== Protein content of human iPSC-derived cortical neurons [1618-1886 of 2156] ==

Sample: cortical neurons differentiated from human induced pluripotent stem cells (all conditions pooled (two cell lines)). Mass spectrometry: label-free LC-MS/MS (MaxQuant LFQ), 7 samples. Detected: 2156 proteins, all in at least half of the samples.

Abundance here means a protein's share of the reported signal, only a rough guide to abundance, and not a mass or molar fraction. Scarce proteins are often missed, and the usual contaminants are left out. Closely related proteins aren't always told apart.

• CTNNBL1 (Beta-catenin-like protein 1) — 21 ppm
• LSM4 (U6 snRNA-associated Sm-like protein LSm4) — 21 ppm
• STAM/STAM2 (Signal transducing adapter molecule 1) — 21 ppm
• CCAR1 (Cell division cycle and apoptosis regulator protein 1) — 21 ppm
• FN3K (Fructosamine-3-kinase) — 21 ppm
• PITPNA (Phosphatidylinositol transfer protein alpha isoform) — 21 ppm
• DENR (Density-regulated protein) — 21 ppm
• HIBCH (3-hydroxyisobutyryl-CoA hydrolase, mitochondrial) — 21 ppm
• COLGALT1 (Procollagen galactosyltransferase 1) — 21 ppm
• ATP2B1 (Plasma membrane calcium-transporting ATPase 1) — 21 ppm
• PPP1CC (Serine/threonine-protein phosphatase PP1-gamma catalytic subunit) — 21 ppm
• NCBP2 (Nuclear cap-binding protein subunit 2) — 21 ppm
• SART1 (U4/U6.U5 tri-snRNP-associated protein 1) — 21 ppm
• M0QYT0 (RRM domain-containing protein) — 21 ppm
• AARSD1 (Alanyl-tRNA editing protein Aarsd1) — 21 ppm
• GNA13 (Guanine nucleotide-binding protein subunit alpha-13) — 20 ppm
• NDUFS6 (NADH dehydrogenase [ubiquinone] iron-sulfur protein 6, mitochondrial) — 20 ppm
• PRPF38A (Pre-mRNA-splicing factor 38A) — 20 ppm
• RHEB (GTP-binding protein Rheb) — 20 ppm
• RAB22A (Ras-related protein Rab-22A) — 20 ppm
• EPHA2 (Ephrin type-A receptor 2) — 20 ppm
• MSH6 (DNA mismatch repair protein Msh6) — 20 ppm
• SLC39A14 (Metal cation symporter ZIP14) — 20 ppm
• DNAJC11 (DnaJ homolog subfamily C member 11) — 20 ppm
• FLII (Protein flightless-1 homolog) — 20 ppm
• UBLCP1 (Ubiquitin-like domain-containing CTD phosphatase 1) — 20 ppm
• SGPL1 (Sphingosine-1-phosphate lyase 1) — 20 ppm
• DIP2B (Disco-interacting protein 2 homolog B) — 20 ppm
• FEN1 (Flap endonuclease 1) — 20 ppm
• SEC61A1 (Protein transport protein Sec61 subunit alpha isoform 1) — 20 ppm
• ADSL (Adenylosuccinate lyase) — 20 ppm
• CARS1 (Cysteine--tRNA ligase, cytoplasmic) — 20 ppm
• NUDT9 (ADP-ribose pyrophosphatase, mitochondrial) — 20 ppm
• PCNP (PEST proteolytic signal-containing nuclear protein) — 20 ppm
• TOM1 (Target of Myb1 membrane trafficking protein) — 20 ppm
• ACADVL (Very long-chain specific acyl-CoA dehydrogenase, mitochondrial) — 20 ppm
• ATP9A (Probable phospholipid-transporting ATPase IIA) — 20 ppm
• LMAN2 (Vesicular integral-membrane protein VIP36) — 20 ppm
• P4HA1 (Prolyl 4-hydroxylase subunit alpha-1) — 20 ppm
• CPSF2 (Cleavage and polyadenylation specificity factor subunit 2) — 20 ppm
• MAOB (Amine oxidase [flavin-containing] B) — 20 ppm
• GLIPR2 (Golgi-associated plant pathogenesis-related protein 1) — 20 ppm
• LGALS3BP (Galectin-3-binding protein) — 20 ppm
• CELF4 (CUGBP Elav-like family member 4) — 20 ppm
• COX20 (Cytochrome c oxidase assembly protein COX20, mitochondrial) — 20 ppm
• CHCHD2/CHCHD2P9 (Coiled-coil-helix-coiled-coil-helix domain-containing protein 2) — 20 ppm
• CHLSN (Protein cholesin) — 20 ppm
• PACSIN2 (Protein kinase C and casein kinase substrate in neurons protein 2) — 20 ppm
• PLCB4 (1-phosphatidylinositol 4,5-bisphosphate phosphodiesterase beta-4) — 20 ppm
• GATD1 (Glutamine amidotransferase-like class 1 domain-containing protein 1) — 19 ppm
• CBR1 (Carbonyl reductase [NADPH] 1) — 19 ppm
• NUCKS1 (Nuclear ubiquitous casein and cyclin-dependent kinase substrate 1) — 19 ppm
• EPN1 (Epsin-1) — 19 ppm
• KIF21B (Kinesin-like protein KIF21B) — 19 ppm
• KIF3B (Kinesin-like protein KIF3B) — 19 ppm
• HSPA12B (Heat shock 70 kDa protein 12B) — 19 ppm
• TMCO1 (Calcium load-activated calcium channel) — 19 ppm
• XRN2 (5'-3' exoribonuclease 2) — 19 ppm
• KPNA3 (Importin subunit alpha-4) — 19 ppm
• NDUFA9 (NADH dehydrogenase [ubiquinone] 1 alpha subcomplex subunit 9, mitochondrial) — 19 ppm
• SELENOH (Selenoprotein H) — 19 ppm
• ARPC5L (Actin-related protein 2/3 complex subunit 5-like protein) — 19 ppm
• TRMT112 (Multifunctional methyltransferase subunit TRM112-like protein) — 19 ppm
• KDM1A (Lysine-specific histone demethylase 1A) — 19 ppm
• PPP1R9B (Neurabin-2) — 19 ppm
• NBEA (Neurobeachin) — 19 ppm
• XPO7 (Exportin-7) — 19 ppm
• TBL3 (Transducin beta-like protein 3) — 19 ppm
• BRK1 (Protein BRICK1) — 19 ppm
• MTA3 (Metastasis-associated protein MTA3) — 19 ppm
• SON (Protein SON) — 19 ppm
• ZC2HC1A (Zinc finger C2HC domain-containing protein 1A) — 18 ppm
• CCDC6 (Coiled-coil domain-containing protein 6) — 18 ppm
• IRF2BPL (Probable E3 ubiquitin-protein ligase IRF2BPL) — 18 ppm
• FNBP1L (Formin-binding protein 1-like) — 18 ppm
• RAE1 (mRNA export factor RAE1) — 18 ppm
• ASL (Argininosuccinate lyase) — 18 ppm
• ACTN1 (Alpha-actinin-1) — 18 ppm
• IQGAP1 (Ras GTPase-activating-like protein IQGAP1) — 18 ppm
• FTO (Alpha-ketoglutarate-dependent dioxygenase FTO) — 18 ppm
• SNX27 (Sorting nexin-27) — 18 ppm
• VSNL1 (Visinin-like protein 1) — 18 ppm
• FLOT2 (Flotillin-2) — 18 ppm
• RTCA (RNA 3'-terminal phosphate cyclase) — 18 ppm
• HSPA12A (Heat shock 70 kDa protein 12A) — 18 ppm
• CUL4A/CUL4B (Cullin-4A) — 18 ppm
• FTL (Ferritin light chain) — 18 ppm
• OPTN (Optineurin) — 18 ppm
• RRAGB (Ras-related GTP-binding protein B) — 18 ppm
• PLXNA1 (Plexin-A1) — 18 ppm
• WDR5 (WD repeat-containing protein 5) — 18 ppm
• MPST (3-mercaptopyruvate sulfurtransferase) — 17 ppm
• NCBP1 (Nuclear cap-binding protein subunit 1) — 17 ppm
• THOP1 (Thimet oligopeptidase) — 17 ppm
• MTDH (Protein LYRIC) — 17 ppm
• DNAJC9 (DnaJ homolog subfamily C member 9) — 17 ppm
• PTPN11 (Tyrosine-protein phosphatase non-receptor type 11) — 17 ppm
• THYN1 (Thymocyte nuclear protein 1) — 17 ppm
• ARHGEF7 (Rho guanine nucleotide exchange factor 7) — 17 ppm
• MRPL15 (Large ribosomal subunit protein uL15m) — 17 ppm
• CSRP2 (Cysteine and glycine-rich protein 2) — 17 ppm
• TBCD (Tubulin-specific chaperone D) — 17 ppm
• CAPN5 (Calpain-5) — 17 ppm
• EIF5B (Eukaryotic translation initiation factor 5B) — 17 ppm
• FLNC (Filamin-C) — 17 ppm
• FAM136A (Protein FAM136A) — 17 ppm
• MTAP (S-methyl-5'-thioadenosine phosphorylase) — 17 ppm
• NUDCD2 (NudC domain-containing protein 2) — 17 ppm
• DPM1 (Dolichol-phosphate mannosyltransferase subunit 1) — 16 ppm
• NAGA (Alpha-N-acetylgalactosaminidase) — 16 ppm
• NXN (Nucleoredoxin) — 16 ppm
• GIGYF2 (GRB10-interacting GYF protein 2) — 16 ppm
• TNKS1BP1 (182 kDa tankyrase-1-binding protein) — 16 ppm
• PCYOX1L (Prenylcysteine oxidase 1-like) — 16 ppm
• PDLIM5 (PDZ and LIM domain protein 5) — 16 ppm
• FAM3C (Protein FAM3C) — 16 ppm
• EIF2S2 (Eukaryotic translation initiation factor 2 subunit 2) — 16 ppm
• OSBP (Oxysterol-binding protein 1) — 16 ppm
• EIF4EBP2 (Eukaryotic translation initiation factor 4E-binding protein 2) — 16 ppm
• AKT1 (RAC-alpha serine/threonine-protein kinase) — 16 ppm
• HDGFL2 (Hepatoma-derived growth factor-related protein 2) — 16 ppm
• RBM10 (RNA-binding protein 10) — 16 ppm
• BCAS2 (Pre-mRNA-splicing factor SPF27) — 16 ppm
• AP1M1/AP1M2 (AP-1 complex subunit mu-1) — 16 ppm
• SSBP2/SSBP3 (Single-stranded DNA-binding protein 2) — 16 ppm
• TMEM205 (Transmembrane protein 205) — 16 ppm
• NUP107 (Nuclear pore complex protein Nup107) — 16 ppm
• APEH (Acylamino-acid-releasing enzyme) — 16 ppm
• USP11 (Ubiquitin carboxyl-terminal hydrolase 11) — 16 ppm
• DNM3 (Dynamin-3) — 16 ppm
• NUP214 (Nuclear pore complex protein Nup214) — 16 ppm
• MCM4 (DNA replication licensing factor MCM4) — 16 ppm
• RRBP1 (Ribosome-binding protein 1) — 16 ppm
• NAA50 (N-alpha-acetyltransferase 50) — 16 ppm
• MYBBP1A (Myb-binding protein 1A) — 16 ppm
• SLC17A6/SLC17A7 (Vesicular glutamate transporter 2) — 16 ppm
• TRIM3 (Tripartite motif-containing protein 3) — 16 ppm
• ADRM1 (Proteasomal ubiquitin receptor ADRM1) — 16 ppm
• AGPAT1 (1-acyl-sn-glycerol-3-phosphate acyltransferase alpha) — 16 ppm
• RAB8B (Ras-related protein Rab-8B) — 16 ppm
• ITGB8 (Integrin beta-8) — 16 ppm
• CYP51A1 (Lanosterol 14-alpha demethylase) — 16 ppm
• MTREX (Exosome RNA helicase MTR4) — 15 ppm
• NAPG (Gamma-soluble NSF attachment protein) — 15 ppm
• IGFBP2 (Insulin-like growth factor-binding protein 2) — 15 ppm
• MT1X/MT1G/MT2A/… (Metallothionein-1X) — 15 ppm
• FAM171A2 (Protein FAM171A2) — 15 ppm
• PPP1R8 (Nuclear inhibitor of protein phosphatase 1) — 15 ppm
• NUP160 (Nuclear pore complex protein Nup160) — 15 ppm
• ENDOD1 (Endonuclease domain-containing 1 protein) — 15 ppm
• BAZ1B (Tyrosine-protein kinase BAZ1B) — 15 ppm
• AAK1 (AP2-associated protein kinase 1) — 15 ppm
• FSD1 (Fibronectin type III and SPRY domain-containing protein 1) — 15 ppm
• LNPK (Endoplasmic reticulum junction formation protein lunapark) — 15 ppm
• LSM14A (Protein LSM14 homolog A) — 15 ppm
• TLN1 (Talin-1) — 15 ppm
• MACROD1 (ADP-ribose glycohydrolase MACROD1) — 15 ppm
• CZIB (CXXC motif containing zinc binding protein) — 15 ppm
• MSMO1 (Methylsterol monooxygenase 1) — 15 ppm
• CTPS2 (CTP synthase 2) — 15 ppm
• SUN2 (SUN domain-containing protein 2) — 15 ppm
• CPSF3 (Cleavage and polyadenylation specificity factor subunit 3) — 15 ppm
• SMARCB1 (SWI/SNF-related matrix-associated actin-dependent regulator of chromatin subfamily B member 1) — 15 ppm
• GAK (Cyclin-G-associated kinase) — 15 ppm
• STX16 (Syntaxin-16) — 15 ppm
• STRN3 (Striatin-3) — 15 ppm
• TRIM33 (E3 ubiquitin-protein ligase TRIM33) — 15 ppm
• PAK1 (Serine/threonine-protein kinase PAK 1) — 15 ppm
• FLNB (Filamin-B) — 15 ppm
• GSTM2 (Glutathione S-transferase Mu 2) — 14 ppm
• ABCD3 (ATP-binding cassette sub-family D member 3) — 14 ppm
• PSMD10 (26S proteasome non-ATPase regulatory subunit 10) — 14 ppm
• RBM15 (RNA-binding protein 15) — 14 ppm
• STAU2 (Double-stranded RNA-binding protein Staufen homolog 2) — 14 ppm
• PNMA2 (Paraneoplastic antigen Ma2) — 14 ppm
• DNAJC10 (DnaJ homolog subfamily C member 10) — 14 ppm
• CMBL (Carboxymethylenebutenolidase homolog) — 14 ppm
• RRP1B (Ribosomal RNA processing protein 1 homolog B) — 14 ppm
• MRPL24 (Large ribosomal subunit protein uL24m) — 14 ppm
• TTN (Titin) — 14 ppm
• KPNA1 (Importin subunit alpha-5) — 14 ppm
• CORO7 (Coronin-7) — 14 ppm
• SUCLG2 (Succinate--CoA ligase [GDP-forming] subunit beta, mitochondrial) — 14 ppm
• PTGES2 (Prostaglandin E synthase 2) — 14 ppm
• NDUFS7 (NADH dehydrogenase [ubiquinone] iron-sulfur protein 7, mitochondrial) — 14 ppm
• PRPH (Peripherin) — 14 ppm
• PCYT2 (Ethanolamine-phosphate cytidylyltransferase) — 14 ppm
• ARFGAP2 (ADP-ribosylation factor GTPase-activating protein 2) — 14 ppm
• CNRIP1 (CB1 cannabinoid receptor-interacting protein 1) — 14 ppm
• ECPAS (Proteasome adapter and scaffold protein ECM29) — 14 ppm
• DDRGK1 (DDRGK domain-containing protein 1) — 14 ppm
• ATL3 (Atlastin-3) — 14 ppm
• KIDINS220 (Kinase D-interacting substrate of 220 kDa) — 14 ppm
• NT5DC2 (5'-nucleotidase domain-containing protein 2) — 14 ppm
• TTYH1 (Protein tweety homolog 1) — 14 ppm
• MRPS34 (Small ribosomal subunit protein mS34) — 14 ppm
• CHP1 (Calcineurin B homologous protein 1) — 14 ppm
• KIF11 (Kinesin-like protein KIF11) — 14 ppm
• NUP155 (Nuclear pore complex protein Nup155) — 14 ppm
• HTATSF1 (17S U2 SnRNP complex component HTATSF1) — 14 ppm
• SNX4 (Sorting nexin-4) — 14 ppm
• ARL2 (ADP-ribosylation factor-like protein 2) — 13 ppm
• ENY2 (Transcription and mRNA export factor ENY2) — 13 ppm
• GLB1 (Beta-galactosidase) — 13 ppm
• HCFC1 (Host cell factor 1) — 13 ppm
• RBM12B (RNA-binding protein 12B) — 13 ppm
• HSP90AB4P (Putative heat shock protein HSP 90-beta 4) — 13 ppm
• ACO1 (Cytoplasmic aconitate hydratase) — 13 ppm
• LTA4H (Leukotriene A-4 hydrolase) — 13 ppm
• ALDH6A1 (Methylmalonate-semialdehyde/malonate-semialdehyde dehydrogenase [acylating], mitochondrial) — 13 ppm
• PANK4 (4'-phosphopantetheine phosphatase) — 13 ppm
• PTPN1 (Tyrosine-protein phosphatase non-receptor type 1) — 13 ppm
• ARPC1B (Actin-related protein 2/3 complex subunit 1B) — 13 ppm
• PITHD1 (PITH domain-containing protein 1) — 13 ppm
• NT5C2 (Cytosolic purine 5'-nucleotidase) — 13 ppm
• CCDC50 (Coiled-coil domain-containing protein 50) — 13 ppm
• NDUFV1 (NADH dehydrogenase [ubiquinone] flavoprotein 1, mitochondrial) — 13 ppm
• GFUS (GDP-L-fucose synthase) — 13 ppm
• SLC1A4 (Neutral amino acid transporter A) — 13 ppm
• CPD (Carboxypeptidase D) — 13 ppm
• CHTOP (Chromatin target of PRMT1 protein) — 13 ppm
• AP3M1/AP3M2 (AP-3 complex subunit mu-1) — 13 ppm
• ARL1 (ADP-ribosylation factor-like protein 1) — 13 ppm
• NUDCD1 (NudC domain-containing protein 1) — 13 ppm
• NSUN2 (RNA cytosine C(5)-methyltransferase NSUN2) — 13 ppm
• DUSP3 (Dual specificity protein phosphatase 3) — 13 ppm
• ABHD12 (Lysophosphatidylserine lipase ABHD12) — 13 ppm
• BAIAP2 (BAR/IMD domain-containing adapter protein 2) — 13 ppm
• SERPINB6 (Serpin B6) — 13 ppm
• CBS (Cystathionine beta-synthase) — 13 ppm
• BRIX1 (Ribosome biogenesis protein BRX1 homolog) — 13 ppm
• NOP2 (28S rRNA (cytosine(4447)-C(5))-methyltransferase) — 13 ppm
• MRPL49 (Large ribosomal subunit protein mL49) — 13 ppm
• CLASP1 (CLIP-associating protein 1) — 12 ppm
• EMC7 (Endoplasmic reticulum membrane protein complex subunit 7) — 12 ppm
• LSM1 (U6 snRNA-associated Sm-like protein LSm1) — 12 ppm
• NDUFS2 (NADH dehydrogenase [ubiquinone] iron-sulfur protein 2, mitochondrial) — 12 ppm
• PELO (Protein pelota homolog) — 12 ppm
• MCM3 (DNA replication licensing factor MCM3) — 12 ppm
• PRRC1 (Protein PRRC1) — 12 ppm
• TIMM8B (Mitochondrial import inner membrane translocase subunit Tim8 B) — 12 ppm
• CDK6 (Cyclin-dependent kinase 6) — 12 ppm
• TOR1AIP1 (Torsin-1A-interacting protein 1) — 12 ppm
• SRRM1 (Serine/arginine repetitive matrix protein 1) — 12 ppm
• FNTA (Protein farnesyltransferase/geranylgeranyltransferase type-1 subunit alpha) — 12 ppm
• KLC4 (Kinesin light chain 4) — 12 ppm
• SNX1 (Sorting nexin-1) — 12 ppm
• DOLPP1 (Dolichyldiphosphatase 1) — 12 ppm
• CYB5A (Cytochrome b5) — 12 ppm
• CUL5 (Cullin-5) — 12 ppm
• MDK (Midkine) — 12 ppm
• UROD (Uroporphyrinogen decarboxylase) — 12 ppm
• TTLL12 (Tubulin--tyrosine ligase-like protein 12) — 12 ppm
• SUMF2 (Inactive C-alpha-formylglycine-generating enzyme 2) — 12 ppm
• RABGAP1 (Rab GTPase-activating protein 1) — 12 ppm
• WDR82 (WD repeat-containing protein 82) — 12 ppm
• KNTC1 (Kinetochore-associated protein 1) — 12 ppm
• NCLN (BOS complex subunit NCLN) — 12 ppm
• TIMM44 (Mitochondrial import inner membrane translocase subunit TIM44) — 12 ppm
• PIGS (GPI-anchor transamidase component PIGS) — 12 ppm
• VPS26A (Vacuolar protein sorting-associated protein 26A) — 12 ppm
• SEC24C (Protein transport protein Sec24C) — 12 ppm
• UBE2Z (Ubiquitin-conjugating enzyme E2 Z) — 12 ppm
• UBFD1 (Ubiquitin domain-containing protein UBFD1) — 12 ppm
• PLXNB2 (Plexin-B2) — 12 ppm
• TBCC (Tubulin-specific chaperone C) — 12 ppm
• PDS5B (Sister chromatid cohesion protein PDS5 homolog B) — 12 ppm
• MBD1 (Methyl-CpG-binding domain protein 1) — 12 ppm
• NAT10 (RNA cytidine acetyltransferase) — 11 ppm